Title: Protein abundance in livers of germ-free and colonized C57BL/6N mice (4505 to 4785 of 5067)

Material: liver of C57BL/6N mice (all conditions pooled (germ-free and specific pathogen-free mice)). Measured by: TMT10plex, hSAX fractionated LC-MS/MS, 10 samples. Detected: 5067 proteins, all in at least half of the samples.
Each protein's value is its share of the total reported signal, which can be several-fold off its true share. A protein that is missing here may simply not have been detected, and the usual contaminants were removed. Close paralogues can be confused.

Plexin-B1 (Plxnb1) [Q8CJH3]: 14 ppm; Oxysterol-binding protein-related protein 11 (Osbpl11) [Q8CI95]: 14 ppm; Hyccin (Hycc1) [Q6P9N1]: 14 ppm; Exocyst complex component 6 (Exoc6) [Q8R313]: 14 ppm; Kinesin-like protein KIF2A (Kif2a) [P28740]: 14 ppm; Pseudouridylate synthase 7 homolog (Pus7) [Q91VU7]: 14 ppm; 7SK snRNA methylphosphate capping enzyme (Mepce) [Q8K3A9]: 14 ppm; Ubiquitin-conjugating enzyme E2 E2 (Ube2e2/Ube2e3/Ube2e1) [Q91W82]: 14 ppm; Tyrosine-protein kinase Mer (Mertk) [Q60805]: 14 ppm; NEDD4-like E3 ubiquitin-protein ligase WWP1 (Wwp1) [Q8BZZ3]: 14 ppm; C1GALT1-specific chaperone 1 (C1galt1c1) [Q9JMG2]: 14 ppm; H(+)/Cl(-) exchange transporter 7 (Clcn7) [O70496]: 14 ppm; Formin-like protein 2 (Fmnl2) [A2APV2]: 14 ppm; Complex III assembly factor LYRM7 (Lyrm7) [Q9DA03]: 14 ppm; Monoacylglycerol lipase ABHD2 (Abhd2) [Q9QXM0]: 14 ppm; Small ribosomal subunit protein uS17m (Mrps17) [Q9CQE3]: 14 ppm; Phosphorylated adapter RNA export protein (Phax) [Q9JJT9]: 14 ppm; Histone chaperone ASF1A (Asf1a/Asf1b) [Q9CQE6]: 14 ppm; Torsin-1B (Tor1b) [Q9ER41]: 14 ppm; Heat shock 70 kDa protein 12B (Hspa12b) [Q9CZJ2]: 14 ppm; DNA-directed RNA polymerase II subunit RPB9 (Polr2i) [P60898]: 14 ppm; Bridging integrator 3 (Bin3) [Q9JI08]: 14 ppm; Protein Wdr36 (Wdr36) [Q3TA68]: 14 ppm; Factor VII-activating protease (Habp2) [Q8K0D2]: 14 ppm; Polyphosphoinositide phosphatase (Fig4) [Q91WF7]: 14 ppm.
Jupiter microtubule associated homolog 1 (Jpt1) [P97825]: 14 ppm; Ubiquitin-conjugating enzyme E2 variant 3 (Uevld) [Q3U1V6]: 14 ppm; DnaJ homolog subfamily C member 9 (Dnajc9) [Q91WN1]: 14 ppm; Ribosomal protein S6 kinase alpha-1 (Rps6ka1) [P18653]: 14 ppm; Choline kinase alpha (Chka) [O54804]: 14 ppm; SRSF protein kinase 2 (Srpk2) [O54781]: 14 ppm; Rho guanine nucleotide exchange factor TIAM2 (Tiam2) [Q6ZPF3]: 14 ppm; Unconventional myosin-Vb (Myo5b) [P21271]: 14 ppm; Glucocorticoid modulatory element-binding protein 2 (Gmeb2/Gmeb1) [P58929]: 14 ppm; Centrosomal protein of 170 kDa protein B (Cep170b) [Q80U49]: 14 ppm; Branched-chain alpha-ketoacid dehydrogenase kinase (Bckdk) [O55028]: 14 ppm; Protein ILRUN (Ilrun) [Q3TT38]: 14 ppm; Biotin--protein ligase (Hlcs) [Q920N2]: 14 ppm; Peptidyl-prolyl cis-trans isomerase-like 4 (Ppil4) [Q9CXG3]: 14 ppm; Translation machinery-associated protein 16 (Tma16) [Q9CR02]: 14 ppm; Alpha-hemoglobin-stabilizing protein (Ahsp) [Q9CY02]: 14 ppm; Ral guanine nucleotide dissociation stimulator-like 3 (Rgl3) [Q3UYI5]: 14 ppm; Lysosomal acid phosphatase (Acp2) [P24638]: 14 ppm; Uncharacterized protein C11orf98 homolog (1810009A15Rik) [Q9D937]: 14 ppm; Cleavage and polyadenylation specificity factor subunit 4 (Cpsf4) [Q8BQZ5]: 14 ppm; SPARC (Sparc) [P07214]: 14 ppm; Pyruvate dehydrogenase phosphatase regulatory subunit, mitochondrial (Pdpr) [Q7TSQ8]: 14 ppm; U3 small nucleolar RNA-associated protein 4 homolog (Utp4) [Q8R2N2]: 14 ppm; Integrin alpha-L (Itgal) [P24063]: 14 ppm; Vacuolar protein sorting-associated protein 18 homolog (Vps18) [Q8R307]: 14 ppm.
Biogenesis of lysosome-related organelles complex 1 subunit 1 (Bloc1s1) [O55102]: 14 ppm; Band 4.1-like protein 1 (Epb41l1) [Q9Z2H5]: 14 ppm; F-BAR domain only protein 2 (Fcho2) [Q3UQN2]: 14 ppm; Protein Arhgef26 (Arhgef26) [D3YYY8]: 14 ppm; Ataxin-3 (Atxn3) [Q9CVD2]: 14 ppm; Echinoderm microtubule-associated protein-like 3 (Eml3) [Q8VC03]: 14 ppm; WASH complex subunit 1 (Washc1) [Q8VDD8]: 14 ppm; Transducin-like enhancer protein 3 (Tle3) [J3KMT7]: 13 ppm; Signal-transducing adaptor protein 2 (Stap2) [Q8R0L1]: 13 ppm; Calcium-transporting ATPase type 2C member 1 (Atp2c1) [Q80XR2]: 13 ppm; tRNA (uracil-5-)-methyltransferase homolog A (Trmt2a) [Q8BNV1]: 13 ppm; Methionyl-tRNA formyltransferase, mitochondrial (Mtfmt) [Q9D799]: 13 ppm; 2-(3-amino-3-carboxypropyl)histidine synthase subunit 2 (Dph2) [Q9CR25]: 13 ppm; Armadillo repeat-containing protein 6 (Armc6) [Q8BNU0]: 13 ppm; Cold-inducible RNA-binding protein (Cirbp) [P60824]: 13 ppm; CLK4-associating serine/arginine rich protein (Clasrp) [Q8CFC7]: 13 ppm; Zinc finger and BTB domain-containing protein 7B (Zbtb7b) [Q64321]: 13 ppm; CMP-N-acetylneuraminate-beta-galactosamide-alpha-2,3-sialyltransferase 4 (St3gal4) [Q91Y74]: 13 ppm; Serine/threonine-protein kinase tousled-like 2 (Tlk2/Tlk1) [O55047]: 13 ppm; Complement C1r-B subcomponent (C1rb/C1ra) [Q8CFG9]: 13 ppm; COMM domain-containing protein 5 (Commd5) [Q8R395]: 13 ppm; DnaJ homolog subfamily A member 4 (Dnaja4) [Q9JMC3]: 13 ppm; Prolactin receptor (Prlr) [Q08501]: 13 ppm; Protein Njmu-R1 (5730455P16Rik) [Q9CYI0]: 13 ppm; Nuclear speckle splicing regulatory protein 1 (Nsrp1) [Q5NCR9]: 13 ppm.
tRNA N(3)-cytidine methyltransferase METTL2 (Mettl2) [Q8BMK1]: 13 ppm; F-box only protein 6 (Fbxo6) [Q9QZN4]: 13 ppm; E3 ubiquitin-protein ligase MARCHF6 (Marchf6) [Q6ZQ89]: 13 ppm; Protein canopy homolog 4 (Cnpy4) [Q8BQ47]: 13 ppm; Phagosome assembly factor 1 (Phaf1) [Q922R1]: 13 ppm; Activity-dependent neuroprotector homeobox protein (Adnp) [Q9Z103]: 13 ppm; Myosin-4 (Myh4) [Q5SX39]: 13 ppm; Insulin receptor substrate 1 (Irs1) [P35569]: 13 ppm; Protein FAM135A (Fam135a) [Q6NS59]: 13 ppm; Tumor protein p63-regulated gene 1-like protein (Tprg1l) [Q9DBS2]: 13 ppm; Alpha-globin transcription factor CP2 (Tfcp2) [Q9ERA0]: 13 ppm; Transmembrane protein 41B (Tmem41b) [Q8K1A5]: 13 ppm; Zinc finger CCHC domain-containing protein 24 (Zcchc24) [B2RVL6]: 13 ppm; Papillary renal cell carcinoma (Translocation-associated) (Prcc) [Q9EQC8]: 13 ppm; 2'-5'-oligoadenylate synthase-like protein 1 (Oasl1) [Q8VI94]: 13 ppm; Neurogenic locus notch homolog protein 2 (Notch2) [O35516]: 13 ppm; Presenilin-associated rhomboid-like protein, mitochondrial (Parl) [Q5XJY4]: 13 ppm; Cell surface hyaluronidase (Cemip2) [Q5FWI3]: 13 ppm; StAR-related lipid transfer protein 13 (Stard13) [Q923Q2]: 13 ppm; Probable ATP-dependent RNA helicase DDX28 (Ddx28) [Q9CWT6]: 13 ppm; Platelet-activating factor acetylhydrolase IB subunit alpha1 (Pafah1b3) [Q61205]: 13 ppm; Serine/threonine-protein kinase 10 (Stk10) [O55098]: 13 ppm; Protein CASC3 (Casc3) [Q8K3W3]: 13 ppm; Induced myeloid leukemia cell differentiation protein Mcl-1 homolog (Mcl1) [P97287]: 13 ppm; MOB-like protein phocein (Mob4) [Q6PEB6]: 13 ppm.
E3 ubiquitin-protein ligase BRE1B (Rnf40) [Q3U319]: 13 ppm; Peroxisomal leader peptide-processing protease (Tysnd1) [Q9DBA6]: 13 ppm; E3 ubiquitin-protein ligase RING1 (Ring1) [O35730]: 13 ppm; Polypyrimidine tract-binding protein 2 (Ptbp2) [Q91Z31]: 13 ppm; Ras-related protein Rab-23 (Rab23) [P35288]: 13 ppm; Striatin-4 (Strn4) [P58404]: 13 ppm; Protein Mtx3 (Mtx3) [D3YTP3]: 13 ppm; GPI-anchor transamidase component GPAA1 (Gpaa1) [Q9WTK3]: 13 ppm; Actin-related protein 8 (Actr8) [Q8R2S9]: 13 ppm; F-box/LRR-repeat protein 4 (Fbxl4) [Q8BH70]: 12 ppm; Ras-related protein Rab-33B (Rab33b) [O35963]: 12 ppm; KICSTOR complex protein ITFG2 (Itfg2) [Q91WI7]: 12 ppm; Serine/threonine-protein kinase VRK3 (Vrk3) [Q8K3G5]: 12 ppm; Histone lysine acetyltransferase CREBBP (Crebbp) [P45481]: 12 ppm; Protein unc-93 homolog B1 (Unc93b1) [Q8VCW4]: 12 ppm; E3 ubiquitin-protein ligase UBR1 (Ubr1) [O70481]: 12 ppm; Dynactin subunit 6 (Dctn6) [Q9WUB4]: 12 ppm; Glycogen [starch] synthase, muscle (Gys1) [Q9Z1E4]: 12 ppm; Zinc finger protein-like 1 (Zfpl1) [Q9DB43]: 12 ppm; Serine protease hepsin (Hpn) [O35453]: 12 ppm; Transcriptional repressor p66-beta (Gatad2b) [Q8VHR5]: 12 ppm; Disco-interacting protein 2 homolog B (Dip2b) [Q3UH60]: 12 ppm; Arf-GAP with dual PH domain-containing protein 2 (Adap2) [Q8R2V5]: 12 ppm; Major urinary protein 17 (Mup17) [B5X0G2]: 12 ppm; Iron-responsive element-binding protein 2 (Ireb2) [Q811J3]: 12 ppm.
Cyclin-Y (Ccny) [Q8BGU5]: 12 ppm; HEAT repeat-containing protein 5B (Heatr5b) [Q8C547]: 12 ppm; ATP-dependent RNA helicase DDX24 (Ddx24) [Q9ESV0]: 12 ppm; E3 ubiquitin-protein ligase ZFP91 (Zfp91) [Q62511]: 12 ppm; DNA helicase B (Helb) [Q6NVF4]: 12 ppm; Band 4.1-like protein 4B (Epb41l4b) [Q9JMC8]: 12 ppm; Serine/threonine-protein kinase PAK 4 (Pak4) [Q8BTW9]: 12 ppm; 2'-5'-oligoadenylate synthase 1A (Oas1a) [P11928]: 12 ppm; TP53-binding protein 1 (Tp53bp1) [P70399]: 12 ppm; Rho-related GTP-binding protein RhoD (Rhod) [P97348]: 12 ppm; E3 ubiquitin-protein ligase RNF149 (Rnf149) [Q3U2C5]: 12 ppm; Exocyst complex component 6B (Exoc6b) [A6H5Z3]: 12 ppm; Protein CMSS1 (Cmss1) [Q9CZT6]: 12 ppm; 5'-3' exonuclease PLD4 (Pld4) [Q8BG07]: 12 ppm; Spermatogenesis-associated serine-rich protein 2 (Spats2) [Q8K1N4]: 12 ppm; Type 2 phosphatidylinositol 4,5-bisphosphate 4-phosphatase (Pip4p2) [Q9CZX7]: 12 ppm; Trinucleotide repeat-containing gene 6B protein (Tnrc6b) [Q8BKI2]: 12 ppm; Myoferlin (Myof) [Q69ZN7]: 12 ppm; Negative elongation factor E (Nelfe) [P19426]: 12 ppm; Small ribosomal subunit protein uS3m (Mrps24) [Q9CQV5]: 12 ppm; Disks large homolog 3 (Dlg3) [P70175]: 12 ppm; Polyadenylate-binding protein-interacting protein 2B (Paip2b/Paip2) [Q91W45]: 12 ppm; Protein PALS1 (Pals1) [Q9JLB2]: 12 ppm; Eukaryotic elongation factor 2 kinase (Eef2k) [O08796]: 12 ppm; Junctional adhesion molecule B (Jam2) [Q9JI59]: 12 ppm.
Glomulin (Glmn) [Q8BZM1]: 12 ppm; Small ribosomal subunit protein mS33 (Mrps33) [Q9D2R8]: 12 ppm; Breakpoint cluster region protein (Bcr) [Q6PAJ1]: 12 ppm; Lymphatic vessel endothelial hyaluronic acid receptor 1 (Lyve1) [Q8BHC0]: 12 ppm; Protein ABHD15 (Abhd15) [Q5F2F2]: 12 ppm; Neogenin (Neo1) [P97798]: 12 ppm; Lysine-specific demethylase 3B (Kdm3b) [Q6ZPY7]: 12 ppm; RNA 3'-terminal phosphate cyclase (RtcA) [Q9D7H3]: 12 ppm; Surfeit locus protein 1 (Surf1) [P09925]: 12 ppm; Amino acid transporter heavy chain SLC3A1 (Slc3a1) [Q91WV7]: 12 ppm; Hepatocyte growth factor activator serine protease (Hgfac) [Q9R098]: 12 ppm; Peripherin (Prph) [P15331]: 12 ppm; Unconventional myosin-IXb (Myo9b) [Q9QY06]: 12 ppm; Myosin light chain 3 (Myl3) [P09542]: 12 ppm; N-acetylmuramoyl-L-alanine amidase (Pglyrp2) [Q8VCS0]: 12 ppm; RanBP-type and C3HC4-type zinc finger-containing protein 1 (Rbck1) [Q9WUB0]: 12 ppm; Neugrin (Ngrn) [Q99KS2]: 12 ppm; Metastasis-associated protein MTA1 (Mta1) [Q8K4B0]: 12 ppm; Target of EGR1 protein 1 (Toe1) [Q9D2E2]: 12 ppm; Semaphorin-4A (Sema4a) [Q62178]: 12 ppm; Integrin alpha-6 (Itga6) [Q61739]: 12 ppm; Replication factor C subunit 4 (Rfc4) [Q99J62]: 12 ppm; GDP-D-glucose phosphorylase 1 (Gdpgp1) [Q3TLS3]: 12 ppm; Zinc finger protein 512 (Znf512) [Q69Z99]: 12 ppm; LEM domain-containing protein 2 (Lemd2) [Q6DVA0]: 11 ppm.
Glutamate-rich WD repeat-containing protein 1 (Grwd1) [Q810D6]: 11 ppm; Enoyl-CoA delta isomerase 3, peroxisomal (Eci3) [Q78JN3]: 11 ppm; Sialidase-1 (Neu1) [O35657]: 11 ppm; Protein KRI1 homolog (Kri1) [Q8VDQ9]: 11 ppm; Nuclear cap-binding protein subunit 3 (Ncbp3) [Q8BZR9]: 11 ppm; Mortality factor 4-like protein 1 (Morf4l1) [P60762]: 11 ppm; Solute carrier family 22 member 23 (Slc22a23) [Q3UHH2]: 11 ppm; Ubiquitin carboxyl-terminal hydrolase MINDY-2 (Mindy2) [Q6PDI6]: 11 ppm; Breast cancer anti-estrogen resistance protein 1 (Bcar1) [Q61140]: 11 ppm; Serum amyloid P-component (Apcs) [P12246]: 11 ppm; Aim1 protein (Aim1) [E9PVP1]: 11 ppm; Ribonuclease P protein subunit p30 (Rpp30) [O88796]: 11 ppm; Protein Ces1b (Ces1b) [D3Z5G7]: 11 ppm; UAP56-interacting factor (Fyttd1) [Q91Z49]: 11 ppm; NF-kappa-B-activating protein (Nkap/Nkapl) [Q9D0F4]: 11 ppm; RING finger protein unkempt homolog (Unk) [Q8BL48]: 11 ppm; Transcription initiation factor TFIID subunit 7 (Taf7) [Q9R1C0]: 11 ppm; Thioredoxin-like protein 4B (Txnl4b) [Q8BUH1]: 11 ppm; Acyl-CoA-binding domain-containing protein 6 (Acbd6) [Q9D061]: 11 ppm; TATA element modulatory factor (Tmf1) [B9EKI3]: 11 ppm; Ubiquitin carboxyl-terminal hydrolase 30 (Usp30) [Q3UN04]: 11 ppm; TBC1 domain family member 17 (Tbc1d17) [Q8BYH7]: 11 ppm; DnaJ homolog subfamily B member 9 (Dnajb9) [Q9QYI6]: 11 ppm; Putative uncharacterized protein (Heatr1) [G3X9B1]: 11 ppm; Nucleoporin Nup43 (Nup43) [P59235]: 11 ppm.
TBC1 domain family member 22A (Tbc1d22a) [Q8R5A6]: 11 ppm; Ectonucleotide pyrophosphatase/phosphodiesterase family member 3 (Enpp3) [Q6DYE8]: 11 ppm; Protein Ttc13 (Ttc13) [E9Q723]: 11 ppm; DALR anticodon-binding domain-containing protein 3 (Dalrd3) [Q6PJN8]: 11 ppm; Exosome complex component CSL4 (Exosc1) [Q9DAA6]: 11 ppm; Dipeptidyl peptidase 8 (Dpp8) [Q80YA7]: 11 ppm; Carboxypeptidase A1 (Cpa1) [Q7TPZ8]: 11 ppm; GRAM domain-containing protein 2B (Gramd2b) [Q6PEM6]: 11 ppm; GTP-binding protein 8 (Gtpbp8) [Q9CY28]: 11 ppm; Methylosome protein WDR77 (Wdr77) [Q99J09]: 11 ppm; Guanine nucleotide-binding protein-like 3-like protein (Gnl3l) [Q6PGG6]: 11 ppm; Protein Arhgef11 (Arhgef11) [Q68FM7]: 11 ppm; Rho guanine nucleotide exchange factor 16 (Arhgef16) [Q3U5C8]: 11 ppm; MLV-related proviral Env polyprotein (EG622147) [P10404]: 11 ppm; DnaJ homolog subfamily C member 28 (Dnajc28) [Q8VCE1]: 11 ppm; Large ribosomal subunit protein mL43 (Mrpl43) [Q99N89]: 11 ppm; Protein Fam84b (Fam84b) [D3YXJ5]: 11 ppm; Dynactin subunit 5 (Dctn5) [Q9QZB9]: 11 ppm; Kinesin-like protein KIF3B (Kif3b) [Q61771]: 11 ppm; DmX-like protein 2 (Dmxl2) [Q8BPN8]: 11 ppm; Transportin-2 (Tnpo2) [Q99LG2]: 11 ppm; Histone acetyltransferase KAT8 (Kat8) [Q9D1P2]: 11 ppm; Ankyrin repeat domain-containing protein 49 (Ankrd49) [Q8VE42]: 11 ppm; Protein kinase C zeta type (Prkcz) [Q02956]: 11 ppm; Glutamine amidotransferase-like class 1 domain-containing protein 1 (Gatd1) [Q8BFQ8]: 11 ppm.
Protein SCO2 homolog, mitochondrial (Sco2) [Q8VCL2]: 11 ppm; tRNA-dihydrouridine(47) synthase [NAD(P)(+)]-like (Dus3l) [Q91XI1]: 11 ppm; Cochlin (Coch) [Q62507]: 11 ppm; Interferon regulatory factor 6 (Irf6) [P97431]: 11 ppm; Glycoprotein-N-acetylgalactosamine 3-beta-galactosyltransferase 1 (C1galt1) [Q9JJ06]: 11 ppm; Ankyrin repeat domain-containing protein 13A (Ankrd13a) [Q80UP5]: 11 ppm; Leucine-rich repeat and calponin homology domain-containing protein 1 (Lrch1) [P62046]: 11 ppm; Aladin (Aaas) [P58742]: 11 ppm; Nuclear receptor coactivator 2 (Ncoa2) [Q61026]: 11 ppm; Tumor necrosis factor alpha-induced protein 8-like protein 3 (Tnfaip8l3) [Q3TBL6]: 11 ppm; EEF1A lysine methyltransferase 1 (Eef1akmt1) [Q9CY45]: 11 ppm; DIS3-like exonuclease 1 (Dis3l) [Q8C0S1]: 11 ppm; Chymotrypsin-like elastase family member 1 (Cela1) [Q91X79]: 11 ppm; Tetratricopeptide repeat protein 19, mitochondrial (Ttc19) [Q8CC21]: 11 ppm; Cdc42 effector protein 1 (Cdc42ep1) [Q91W92]: 11 ppm; Small ribosomal subunit protein mS25 (Mrps25) [Q9D125]: 11 ppm; Myotubularin-related protein 9 (Mtmr9) [Q9Z2D0]: 10 ppm; Small ribosomal subunit protein mS40 (Mrps18b) [Q99N84]: 10 ppm; WD repeat-containing protein 43 (Wdr43) [Q6ZQL4]: 10 ppm; Arginine/serine-rich protein 1 (Rsrp1) [Q3UC65]: 10 ppm; Carbonyl reductase [NADPH] 3 (Cbr3) [Q8K354]: 10 ppm; Ferroportin (Slc40a1) [Q9JHI9]: 10 ppm; Protein zer-1 homolog (Zer1) [Q80ZJ6]: 10 ppm; Ribonuclease H2 subunit A (Rnaseh2a) [Q9CWY8]: 10 ppm; Late secretory pathway protein AVL9 homolog (Avl9) [Q80U56]: 10 ppm.
WD repeat and FYVE domain-containing protein 2 (Wdfy2) [Q8BUB4]: 10 ppm; Cytoplasmic polyadenylation element-binding protein 2 (Cpeb2/Cpeb3) [Q812E0]: 10 ppm; Protein-tyrosine sulfotransferase 2 (Tpst2) [O88856]: 10 ppm; N-lysine methyltransferase SETD6 (Setd6) [Q9CWY3]: 10 ppm; Melanoma-associated antigen D1 (Maged1) [Q9QYH6]: 10 ppm; 3-oxo-5-alpha-steroid 4-dehydrogenase 1 (Srd5a1) [Q68FF9]: 10 ppm; Exosome complex component RRP41 (Exosc4) [Q921I9]: 10 ppm; Trafficking protein particle complex subunit 4 (Trappc4) [Q9ES56]: 10 ppm; Disintegrin and metalloproteinase domain-containing protein 10 (Adam10) [O35598]: 10 ppm; Splicing factor YJU2 (Yju2) [Q9D6J3]: 10 ppm; Phosphatidylinositol 4-kinase type 2-alpha (Pi4k2a) [Q2TBE6]: 10 ppm; 3',5'-cyclic-AMP phosphodiesterase 4C (Pde4c) [Q3UEI1]: 10 ppm; Arginine/serine-rich protein PNISR (Pnisr) [A2AJT4]: 10 ppm; DNA-directed RNA polymerase, mitochondrial (Polrmt) [Q8BKF1]: 10 ppm; RNA-binding protein NOB1 (Nob1) [Q8BW10]: 10 ppm; General transcription and DNA repair factor IIH helicase/translocase subunit XPB (Ercc3) [P49135]: 10 ppm; Bile acid receptor (Nr1h4) [Q60641]: 10 ppm; Protein strawberry notch homolog 2 (Sbno2/Sbno1) [Q7TNB8]: 10 ppm; 5'-AMP-activated protein kinase catalytic subunit alpha-1 (Prkaa1) [Q5EG47]: 10 ppm; Vam6/Vps39-like protein (Vps39) [Q8R5L3]: 10 ppm; Poly(A) polymerase alpha (Papola) [Q61183]: 10 ppm; 3'-5' RNA helicase YTHDC2 (Ythdc2) [B2RR83]: 10 ppm; Platelet endothelial cell adhesion molecule (Pecam1) [Q08481]: 10 ppm; Tyrosine-protein phosphatase non-receptor type 2 (Ptpn2) [Q06180]: 10 ppm; COX assembly mitochondrial protein 2 homolog (Cmc2) [Q8K199]: 10 ppm.
FYVE, RhoGEF and PH domain-containing protein 4 (Fgd4/Fgd3) [Q91ZT5]: 10 ppm; WD repeat and FYVE domain-containing protein 3 (Wdfy3) [Q6VNB8]: 10 ppm; Beta-1,3-galactosyltransferase 6 (B3galt6) [Q91Z92]: 10 ppm; Nicotinamide riboside kinase 1 (Nmrk1) [Q91W63]: 10 ppm; WD repeat-containing protein 18 (Wdr18) [Q4VBE8]: 10 ppm; Peroxisomal membrane protein PEX16 (Pex16) [Q91XC9]: 9.9 ppm.